**Lysozyme (lyz) in Danio rerio**

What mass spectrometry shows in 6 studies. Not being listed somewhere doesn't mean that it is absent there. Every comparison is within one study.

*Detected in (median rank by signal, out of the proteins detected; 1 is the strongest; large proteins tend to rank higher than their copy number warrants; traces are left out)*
- endothelial cells — no. 270 of 2000 (1 study)
- testis — no. 600 of 1100 (1 study)
- atrium — no. 2400 of 5300 (1 study)
- larval trunk — no. 2700 of 5700 (1 study)
- sperm — no. 3200 of 4700 (1 study)

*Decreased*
- deyolked whole zebrafish larvae; eif2b3 knockout vs wild type: 1.4× (n=3)